Title: TMPRSS15 – Enteropeptidase in Homo sapiens [P98073]

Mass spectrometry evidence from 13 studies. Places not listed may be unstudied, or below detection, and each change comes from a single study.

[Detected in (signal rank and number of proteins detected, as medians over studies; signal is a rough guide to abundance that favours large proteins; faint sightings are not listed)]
  stool	#70 of 370 (1 study)
  municipal wastewater influent (microbial community with Homo sapiens)	#370 of 9000 (1 study)
  feces (microbial community with Homo sapiens)	#57 of 180 (3 studies, 47 to 460)
  stool microbiome (microbial community with Homo sapiens)	#210 of 720 (1 study)
  hCMEC/D3 cells	#480 of 3200 (1 study)
  gut microbiome (microbial community with Homo sapiens)	#310 of 790 (1 study)
  feces	#380 of 610 (1 study)
  duodenum	#700 of 1200 (1 study)
  intestine	#1000 of 2200 (1 study)
  jejunal enterocytes	#3300 of 6200 (1 study)
  jejunal mucosa	#3500 of 6400 (1 study)

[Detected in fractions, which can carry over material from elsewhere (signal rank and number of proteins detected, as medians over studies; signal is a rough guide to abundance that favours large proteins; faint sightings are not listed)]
  wastewater, soluble fraction (Homo sapiens with Sus scrofa with Gallus gallus with Bos taurus with Rattus norvegicus with Mus musculus)	#46 of 620 (1 study)